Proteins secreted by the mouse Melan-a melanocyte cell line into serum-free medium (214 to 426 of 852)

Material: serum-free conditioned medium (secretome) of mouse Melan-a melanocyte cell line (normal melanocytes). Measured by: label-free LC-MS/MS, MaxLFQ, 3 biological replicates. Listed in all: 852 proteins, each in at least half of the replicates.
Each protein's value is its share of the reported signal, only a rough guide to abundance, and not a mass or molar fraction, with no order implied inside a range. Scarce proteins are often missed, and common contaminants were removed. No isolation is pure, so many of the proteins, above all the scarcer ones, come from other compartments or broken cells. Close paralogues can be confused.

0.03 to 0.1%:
ATP-citrate synthase (Acly) [Q91V92]: annotated in: cytoplasm and cytosol; A disintegrin and metalloproteinase with thrombospondin motifs 4 (Adamts4) [Q8BNJ2]: annotated in: secreted and extracellular space; Adenylate kinase 2, mitochondrial (Ak2) [Q9WTP6]: annotated in: mitochondrion; Aldehyde dehydrogenase, mitochondrial (Aldh2) [P47738]: annotated in: mitochondrion; Acidic leucine-rich nuclear phosphoprotein 32 family member A (Anp32a) [O35381]: annotated in: nucleus and cytoplasm; Amyloid beta precursor like protein 2 (Aplp2) [Q06335]: annotated in: cell membrane and nucleus; ADP-ribosylation factor 1 (Arf1/Arf3/Arf2) [P84078]: annotated in: Golgi and synapse; Actin-related protein 2/3 complex subunit 1B (Arpc1b) [Q9WV32]: annotated in: cytoplasm and cytoskeleton; Actin-related protein 2/3 complex subunit 2 (Arpc2) [Q9CVB6]: annotated in: cytoplasm and cytoskeleton; Actin-related protein 2/3 complex subunit 4 (Arpc4) [P59999]: annotated in: cytoplasm and cytoskeleton; Argininosuccinate lyase (Asl) [Q91YI0]; Asparagine synthetase [glutamine-hydrolyzing] (Asns) [Q61024]; Bifunctional purine biosynthesis protein ATIC (Atic) [Q9CWJ9]: annotated in: cytoplasm and cytosol; ATP synthase F(1) complex catalytic subunit beta, mitochondrial (Atp5f1b) [P56480]: annotated in: mitochondrion.
V-type proton ATPase subunit B, brain isoform (Atp6v1b2) [P62814]: annotated in: apical cell membrane and melanosome; Zinc-alpha-2-glycoprotein (Azgp1) [Q64726]: annotated in: secreted; Flavin reductase (NADPH) (Blvrb) [Q923D2]: annotated in: cytoplasm; 3'(2'),5'-bisphosphate nucleotidase 1 (Bpnt1) [Q9Z0S1]; Complement C1r-A subcomponent (C1ra/C1rb) [Q8CG16]: annotated in: secreted and cell surface; Carbonic anhydrase 6 (Ca6) [P18761]: annotated in: secreted; Calcyclin-binding protein (Cacybp) [Q9CXW3]: annotated in: nucleus and cytoplasm; Cullin-associated NEDD8-dissociated protein 1 (Cand1) [Q6ZQ38]: annotated in: cytoplasm and nucleus; Soluble calcium-activated nucleotidase 1 (Cant1) [Q8VCF1]: annotated in: endoplasmic reticulum and Golgi; Calnexin (Canx) [P35564]: annotated in: endoplasmic reticulum and mitochondrion; F-actin-capping protein subunit alpha-2 (Capza2) [P47754]; T-complex protein 1 subunit beta (Cct2) [P80314]: annotated in: cytoplasm; T-complex protein 1 subunit gamma (Cct3) [P80318]: annotated in: cytoplasm; T-complex protein 1 subunit epsilon (Cct5) [P80316]: annotated in: cytoplasm and cytoskeleton.
T-complex protein 1 subunit zeta (Cct6a) [P80317]: annotated in: cytoplasm; T-complex protein 1 subunit eta (Cct7) [P80313]: annotated in: cytoplasm; Chondroadherin-like protein (Chadl) [E9Q7T7]: annotated in: secreted and extracellular space; Creatine kinase B-type (Ckb) [Q04447]: annotated in: cytoplasm and cytosol; Chloride intracellular channel protein 1 (Clic1) [Q9Z1Q5]: annotated in: nucleus and cytoplasm; Chloride intracellular channel protein 4 (Clic4) [Q9QYB1]: annotated in: cytoplasm and cytoskeleton; Coronin-1B (Coro1b) [Q9WUM3]: annotated in: cytoplasm and cytoskeleton; Coronin-1C (Coro1c) [Q9WUM4]: annotated in: cell membrane and cell projection; Coactosin-like protein (Cotl1) [Q9CQI6]: annotated in: cytoplasm and cytoskeleton; Cysteine and glycine-rich protein 1 (Csrp1) [P97315]: annotated in: nucleus; Lysosomal protective protein (Ctsa) [P16675]: annotated in: lysosome; Procathepsin L (Ctsl) [P06797]: annotated in: lysosome and apical cell membrane; Cytochrome c, somatic (Cycs) [P62897]: annotated in: mitochondrion; Cytoplasmic dynein 1 heavy chain 1 (Dync1h1) [Q9JHU4]: annotated in: cytoplasm and cytoskeleton.
Extracellular matrix protein 1 (Ecm1) [Q61508]: annotated in: secreted and extracellular space; Elongation factor 1-beta (Eef1b) [O70251]; Eukaryotic translation initiation factor 3 subunit B (Eif3b) [Q8JZQ9]: annotated in: cytoplasm and stress granule; Enhancer of rudimentary homolog (Erh) [P84089]: annotated in: nucleus; Farnesyl pyrophosphate synthase (Fdps) [Q920E5]: annotated in: cytoplasm; Ferritin heavy chain (Fth1) [P09528]: annotated in: cytoplasm and cytoplasmic vesicle; Ras GTPase-activating protein-binding protein 1 (G3bp1) [P97855]: annotated in: cytoplasm and cytosol; Rab GDP dissociation inhibitor alpha (Gdi1) [P50396]: annotated in: cytoplasm and Golgi; Lactoylglutathione lyase (Glo1) [Q9CPU0]; Glyoxalase domain-containing protein 4 (Glod4) [Q9CPV4]: annotated in: mitochondrion; Glutaredoxin-3 (Glrx3) [Q9CQM9]: annotated in: cytoplasm and cytosol; Histone H1.4 (H1-4) [P43274]: annotated in: nucleus and chromosome; Histone H1.5 (H1-5) [P43276]: annotated in: nucleus and chromosome; Histidine--tRNA ligase, cytoplasmic (Hars1) [Q61035]: annotated in: cytoplasm.
Hepatoma-derived growth factor (Hdgf) [P51859]: annotated in: nucleus and cytoplasm; High mobility group protein B2 (Hmgb2) [P30681]: annotated in: nucleus and chromosome; Heterogeneous nuclear ribonucleoprotein A1 (Hnrnpa1) [P49312]: annotated in: nucleus and cytoplasm; Heterogeneous nuclear ribonucleoproteins C1/C2 (Hnrnpc) [Q9Z204]: annotated in: nucleus; Heterogeneous nuclear ribonucleoprotein F (Hnrnpf) [Q9Z2X1]: annotated in: nucleus and nucleoplasm; Heterogeneous nuclear ribonucleoprotein U (Hnrnpu) [Q8VEK3]: annotated in: nucleus and chromosome; MICOS complex subunit Mic60 (Immt) [Q8CAQ8]: annotated in: mitochondrion; Inositol monophosphatase 1 (Impa1) [O55023]: annotated in: cytoplasm; IQ calmodulin-binding motif-containing protein 1 (Iqcb1) [Q8BP00]: annotated in: cytoplasm and cytoskeleton; Ras GTPase-activating-like protein IQGAP1 (Iqgap1) [Q9JKF1]: annotated in: cell membrane and nucleus; Laminin subunit beta-2 (Lamb2) [Q61292]: annotated in: secreted and extracellular space; Laminin subunit gamma-1 (Lamc1) [P02468]: annotated in: secreted and extracellular space; Probable leucine--tRNA ligase, mitochondrial (Lars2) [Q8VDC0]: annotated in: mitochondrion; Galectin-3 (Lgals3) [P16110]: annotated in: cytoplasm and nucleus.
Lamin-B1 (Lmnb1) [P14733]: annotated in: nucleus; Lysyl oxidase homolog 3 (Loxl3) [Q9Z175]: annotated in: secreted and extracellular space; Myristoylated alanine-rich C-kinase substrate (Marcks) [P26645]: annotated in: cell membrane and cytoplasm; Matrilin-2 (Matn2) [O08746]: annotated in: secreted; Cell surface glycoprotein MUC18 (Mcam) [Q8R2Y2]: annotated in: membrane; NADP-dependent malic enzyme (Me1) [P06801]: annotated in: cytoplasm; Hepatocyte growth factor receptor (Met) [P16056]: annotated in: membrane; Lactadherin (Mfge8) [P21956]: annotated in: membrane and secreted; Alpha-1,6-mannosylglycoprotein 6-beta-N-acetylglucosaminyltransferase A (Mgat5) [Q8R4G6]: annotated in: Golgi and perikaryon; S-methyl-5'-thioadenosine phosphorylase (Mtap) [Q9CQ65]: annotated in: cytoplasm and nucleus; Myosin regulatory light chain 12B (Myl12b/Myl9) [Q3THE2]; Nascent polypeptide-associated complex subunit alpha (Naca) [Q60817]: annotated in: cytoplasm and nucleus; Neural cell adhesion molecule 1 (Ncam1) [P13595]: annotated in: cell membrane; Neogenin (Neo1) [P97798]: annotated in: cell membrane.
Puromycin-sensitive aminopeptidase (Npepps) [Q11011]: annotated in: cytoplasm and cytosol; NSFL1 cofactor p47 (Nsfl1c) [Q9CZ44]: annotated in: nucleus and Golgi; Ornithine aminotransferase, mitochondrial (Oat) [P29758]: annotated in: mitochondrion; Obg-like ATPase 1 (Ola1) [Q9CZ30]: annotated in: cytoplasm and nucleus; Ubiquitin thioesterase OTUB1 (Otub1) [Q7TQI3]: annotated in: cytoplasm; Proliferation-associated protein 2G4 (Pa2g4) [P50580]: annotated in: cytoplasm and nucleus; Papilin (Papln) [Q9EPX2]: annotated in: secreted; Parkinson disease protein 7 homolog (Park7) [Q99LX0]: annotated in: cell membrane and cytoplasm; Programmed cell death 6-interacting protein (Pdcd6ip) [Q9WU78]: annotated in: cytoplasm and cytosol; Protein disulfide-isomerase A6 (Pdia6) [Q922R8]: annotated in: endoplasmic reticulum and cell membrane; Pyridoxal kinase (Pdxk) [Q8K183]: annotated in: cytoplasm and cytosol; Multifunctional procollagen lysine hydroxylase and glycosyltransferase LH3 (Plod3) [Q9R0E1]: annotated in: rough endoplasmic reticulum and endoplasmic reticulum; Plastin-3 (Pls3) [Q99K51]: annotated in: cytoplasm; Phospholipid transfer protein (Pltp) [P55065]: annotated in: secreted and nucleus.
Peptidyl-prolyl cis-trans isomerase C (Ppic) [P30412]: annotated in: cytoplasm; Peptidyl-prolyl cis-trans isomerase D (Ppid) [Q9CR16]: annotated in: cytoplasm and nucleus; Prolargin (Prelp) [Q9JK53]: annotated in: secreted and extracellular space; Glucosidase 2 subunit beta (Prkcsh) [O08795]: annotated in: endoplasmic reticulum; Proteasome subunit alpha type-2 (Psma2) [P49722]: annotated in: cytoplasm and nucleus; Proteasome subunit alpha type-4 (Psma4) [Q9R1P0]: annotated in: cytoplasm and nucleus; Proteasome subunit beta type-1 (Psmb1) [O09061]: annotated in: cytoplasm and nucleus; Proteasome subunit beta type-4 (Psmb4) [P99026]: annotated in: cytoplasm and nucleus; Proteasome subunit beta type-6 (Psmb6) [Q60692]: annotated in: cytoplasm and nucleus; Proteasome activator complex subunit 1 (Psme1) [P97371]; Phosphoserine phosphatase (Psph) [Q99LS3]: annotated in: cytoplasm and cytosol; Prothymosin alpha (Ptma) [P26350]: annotated in: nucleus; Peroxidasin homolog (Pxdn) [Q3UQ28]: annotated in: secreted and extracellular space; Sulfhydryl oxidase 1 (Qsox1) [Q8BND5]: annotated in: Golgi and secreted.
UV excision repair protein RAD23 homolog B (Rad23b) [P54728]: annotated in: nucleus and cytoplasm; Ran-specific GTPase-activating protein (Ranbp1) [P34022]; Arginine--tRNA ligase, cytoplasmic (Rars1) [Q9D0I9]: annotated in: cytoplasm and cytosol; Histone-binding protein RBBP4 (Rbbp4) [Q60972]: annotated in: nucleus and chromosome; Large ribosomal subunit protein eL18 (Rpl18) [P35980]: annotated in: cytoplasm and cytosol; Large ribosomal subunit protein eL27 (Rpl27) [P61358]: annotated in: cytoplasm and cytosol; Large ribosomal subunit protein eL6 (Rpl6) [P47911]: annotated in: cytoplasm and cytosol; Large ribosomal subunit protein eL8 (Rpl7a) [P12970]: annotated in: cytoplasm; Large ribosomal subunit protein uL10 (Rplp0) [P14869]: annotated in: nucleus and cytoplasm; Small ribosomal subunit protein eS1 (Rps3a) [P97351]: annotated in: cytoplasm and nucleus; Small ribosomal subunit protein eS8 (Rps8) [P62242]: annotated in: cytoplasm and membrane; Small ribosomal subunit protein uS4 (Rps9) [Q6ZWN5]: annotated in: cytoplasm and nucleus; Reticulon-4 (Rtn4) [Q99P72]: annotated in: endoplasmic reticulum and cell membrane; Protein S100-A4 (S100a4) [P07091]: annotated in: secreted and nucleus.
Syntenin-1 (Sdcbp) [O08992]: annotated in: cell junction and focal adhesion; Septin-7 (Septin7) [O55131]: annotated in: cytoplasm and chromosome; Septin-8 (Septin8) [Q8CHH9]: annotated in: cytoplasm and cytoskeleton; Septin-9 (Septin9) [Q80UG5]: annotated in: cytoplasm and cytoskeleton; SERPINE1 mRNA-binding protein 1 (Serbp1) [Q9CY58]: annotated in: cytoplasm and nucleus; Serpin H1 (Serpinh1) [P19324]: annotated in: endoplasmic reticulum; Splicing factor 3B subunit 3 (Sf3b3) [Q921M3]: annotated in: nucleus; Splicing factor, proline- and glutamine-rich (Sfpq) [Q8VIJ6]: annotated in: nucleus and cytoplasm; Sorbitol dehydrogenase (Sord) [Q64442]: annotated in: mitochondrion and cell projection; Serine/arginine-rich splicing factor 1 (Srsf1) [Q6PDM2]: annotated in: cytoplasm and nucleus; Serine/arginine-rich splicing factor 2 (Srsf2) [Q62093]: annotated in: nucleus and nucleoplasm; Heterogeneous nuclear ribonucleoprotein Q (Syncrip) [Q7TMK9]: annotated in: nucleus and nucleoplasm; Transgelin-2 (Tagln2) [Q9WVA4]; Threonine--tRNA ligase 1, cytoplasmic (Tars1) [Q9D0R2]: annotated in: cytoplasm.
Thrombospondin-1 (Thbs1) [P35441]: annotated in: secreted and cell surface; Tubulointerstitial nephritis antigen-like (Tinagl1) [Q99JR5]: annotated in: secreted; Tropomyosin alpha-4 chain (Tpm4) [Q6IRU2]: annotated in: cytoplasm and cytoskeleton; Tubulin beta-4B chain (Tubb4b) [P68372]: annotated in: cytoplasm and cytoskeleton; Thioredoxin domain-containing protein 17 (Txndc17) [Q9CQM5]: annotated in: cytoplasm; Ubiquitin-like modifier-activating enzyme 1 (Uba1) [Q02053]: annotated in: cytoplasm and mitochondrion; Ubiquitin-conjugating enzyme E2 N (Ube2n) [P61089]: annotated in: nucleus and cytoplasm; Ubiquitin carboxyl-terminal hydrolase 5 (Usp5) [P56399]: annotated in: cytoplasm and stress granule; Xaa-Pro aminopeptidase 1 (Xpnpep1) [Q6P1B1]: annotated in: cytoplasm and cytosol; Y-box-binding protein 1 (Ybx1) [P62960]: annotated in: cytoplasm and nucleus; Zyxin (Zyx) [Q62523]: annotated in: cytoplasm and cytoskeleton.

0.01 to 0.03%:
Adenylosuccinate lyase (Adsl) [P54822]; CD166 antigen (Alcam) [Q61490]: annotated in: cell membrane and cell projection; Annexin A4 (Anxa4) [P97429]: annotated in: zymogen granule membrane; AP-2 complex subunit beta (Ap2b1) [Q9DBG3]: annotated in: cell membrane and membrane; Actin-related protein 2/3 complex subunit 3 (Arpc3) [Q9JM76]: annotated in: cytoplasm and cytoskeleton; Biliverdin reductase A (Blvra) [Q9CY64]: annotated in: cytoplasm and cytosol; Complement C1s-1 subcomponent (C1s1) [Q8CG14]: annotated in: secreted and cell surface; CD44 antigen (Cd44) [P15379]: annotated in: cell membrane and cell projection; CD81 antigen (Cd81) [P35762]: annotated in: cell membrane and basolateral cell membrane; Hsp90 co-chaperone Cdc37 (Cdc37) [Q61081]: annotated in: cytoplasm; Cofilin-2 (Cfl2) [P45591]: annotated in: nucleus and cytoplasm; UMP-CMP kinase (Cmpk1) [Q9DBP5]: annotated in: nucleus and cytoplasm; Coatomer subunit alpha (Copa) [Q8CIE6]: annotated in: cytoplasm and Golgi; Cystatin-B (Cstb) [Q62426]: annotated in: cytoplasm; Dynactin subunit 2 (Dctn2) [Q99KJ8]: annotated in: cytoplasm and cytoskeleton; Dipeptidyl peptidase 3 (Dpp3) [Q99KK7]: annotated in: cytoplasm and cytosol; Eukaryotic translation initiation factor 2 subunit 1 (Eif2s1) [Q6ZWX6]: annotated in: cytoplasm and stress granule; Eukaryotic translation initiation factor 2 subunit 3, X-linked (Eif2s3x/Eif2s3y) [Q9Z0N1]: annotated in: cytoplasm and cytosol; Eukaryotic translation initiation factor 3 subunit A (Eif3a) [P23116]: annotated in: cytoplasm and cytoskeleton; Eukaryotic translation initiation factor 3 subunit E (Eif3e) [P60229]: annotated in: cytoplasm and nucleus; Eukaryotic translation initiation factor 4B (Eif4b) [Q8BGD9]; Elongin-B (Elob) [P62869]: annotated in: nucleus; Lysosomal alpha-glucosidase (Gaa) [P70699]: annotated in: lysosome; Gamma-glutamyl hydrolase (Ggh) [Q9Z0L8]: annotated in: secreted and extracellular space; N-acetylglucosamine-6-sulfatase (Gns) [Q8BFR4]: annotated in: lysosome; Glutathione S-transferase omega-1 (Gsto1) [O09131]: annotated in: cytoplasm and cytosol; Heterogeneous nuclear ribonucleoprotein D0 (Hnrnpd) [Q60668]: annotated in: nucleus and cytoplasm; Inosine triphosphate pyrophosphatase (Itpa) [Q9D892]: annotated in: cytoplasm.
Lysine--tRNA ligase (Kars1) [Q99MN1]: annotated in: cytoplasm and cytosol; LIM and SH3 domain protein 1 (Lasp1) [Q61792]: annotated in: cytoplasm and cell cortex; Lysosomal alpha-mannosidase (Man2b1) [O09159]: annotated in: lysosome; Mitogen-activated protein kinase 1 (Mapk1) [P63085]: annotated in: cytoplasm and cytoskeleton; Microtubule-associated protein RP/EB family member 1 (Mapre1) [Q61166]: annotated in: cytoplasm and cytoskeleton; Myotrophin (Mtpn) [P62774]: annotated in: cytoplasm and nucleus; Na(+)/H(+) exchange regulatory cofactor NHE-RF1 (Nherf1) [P70441]: annotated in: cytoplasm and apical cell membrane; Neuropilin-2 (Nrp2) [O35375]: annotated in: membrane; Phosphoinositide-3-kinase-interacting protein 1 (Pik3ip1) [Q7TMJ8]: annotated in: cell membrane; Perilipin-3 (Plin3) [Q9DBG5]: annotated in: lipid droplet and endosome membrane; Periostin (Postn) [Q62009]: annotated in: Golgi and secreted; Prolyl endopeptidase (Prep) [Q9QUR6]: annotated in: cytoplasm; Proteasome subunit alpha type-5 (Psma5) [Q9Z2U1]: annotated in: cytoplasm and nucleus; Proteasome subunit beta type-7 (Psmb7) [P70195]: annotated in: cytoplasm and nucleus; 26S proteasome regulatory subunit 7 (Psmc2) [P46471]: annotated in: cytoplasm; 26S proteasome non-ATPase regulatory subunit 11 (Psmd11) [Q8BG32]; Radixin (Rdx) [P26043]: annotated in: cell membrane and cytoplasm; Ribonuclease T2-B (Rnaset2b/Rnaset2a) [C0HKG6]: annotated in: secreted and lysosome; Large ribosomal subunit protein eL15 (Rpl15) [Q9CZM2]: annotated in: cytoplasm; Large ribosomal subunit protein eL21 (Rpl21) [O09167]: annotated in: cytoplasm and cytosol; Small ribosomal subunit protein uS9 (Rps16) [P14131]: annotated in: cytoplasm and nucleus; Small ribosomal subunit protein eS28 (Rps28) [P62858]: annotated in: cytoplasm and cytosol; Serine--tRNA ligase, cytoplasmic (Sars1) [P26638]: annotated in: cytoplasm and nucleus; Septin-2 (Septin2) [P42208]: annotated in: cytoplasm and cytoskeleton; Staphylococcal nuclease domain-containing protein 1 (Snd1) [Q78PY7]: annotated in: cytoplasm and nucleus; Serine-threonine kinase receptor-associated protein (Strap) [Q9Z1Z2]: annotated in: cytoplasm and nucleus; Syntaxin-12 (Stx12) [Q9ER00]: annotated in: endosome membrane and Golgi; Lamina-associated polypeptide 2, isoforms beta/delta/epsilon/gamma (Tmpo) [Q61029]: annotated in: nucleus and chromosome.
Splicing factor U2AF 65 kDa subunit (U2af2) [P26369]: annotated in: nucleus; SUMO-conjugating enzyme UBC9 (Ube2i) [P63280]: annotated in: nucleus and cytoplasm; Valine--tRNA ligase (Vars1) [Q9Z1Q9]; Vacuolar protein sorting-associated protein 35 (Vps35) [Q9EQH3]: annotated in: cytoplasm and membrane; Exportin-1 (Xpo1) [Q6P5F9]: annotated in: cytoplasm and nucleus; Tyrosine--tRNA ligase, cytoplasmic (Yars1) [Q91WQ3]: annotated in: cytoplasm and nucleus.